Exocyst complex component sec5 (sec5), Schizosaccharomyces pombe

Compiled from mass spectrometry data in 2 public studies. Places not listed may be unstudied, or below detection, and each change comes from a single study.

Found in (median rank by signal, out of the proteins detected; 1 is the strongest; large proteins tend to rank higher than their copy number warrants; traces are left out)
  cultured cells [rank 2200 of 3600 (1 study)]

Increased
  phosphate-free medium for 8 h vs before starvation, in Schizosaccharomyces pombe whole-cell lysates: 1.3×
  phosphate-free medium for 12 h vs before starvation, in Schizosaccharomyces pombe whole-cell lysates: 1.5×
  phosphate-free medium for 24 h vs before starvation, in Schizosaccharomyces pombe whole-cell lysates: 1.5×